I79_008082 – Cell division cycle 5-related protein in Cricetulus griseus

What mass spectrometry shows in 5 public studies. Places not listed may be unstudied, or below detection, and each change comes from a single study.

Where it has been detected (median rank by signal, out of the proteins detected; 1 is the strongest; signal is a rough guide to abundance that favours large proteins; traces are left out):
- CHO-K1GS cells — rank 400 of 4700 (1 study)
- CHO-K1 cells — rank 1000 of 4400 (3 studies, 940 to 1400)
- V79 cells — rank 1400 of 2200 (1 study)

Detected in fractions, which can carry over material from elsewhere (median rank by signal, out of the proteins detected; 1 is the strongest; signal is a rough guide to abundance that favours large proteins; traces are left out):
- CHO cells, subcellular fractions pooled — rank 1100 of 4600 (1 study)